== Adenylyl cyclase-associated protein 1 isoform X1 (cap1) in Salmo salar [B5X2E1] ==

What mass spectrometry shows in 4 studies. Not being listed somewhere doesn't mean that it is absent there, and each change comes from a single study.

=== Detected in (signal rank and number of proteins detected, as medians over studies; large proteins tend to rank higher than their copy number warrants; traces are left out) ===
skin mucus	rank 88 of 860 (1 study)
telencephalon	rank 370 of 9700 (1 study)
optic tectum	rank 370 of 9400 (1 study)
cerebellum	rank 380 of 9300 (1 study)
medulla oblongata	rank 380 of 9100 (1 study)
pituitary gland	rank 430 of 9400 (1 study)
blood serum	rank 220 of 440 (1 study)
blood plasma	rank 250 of 370 (1 study)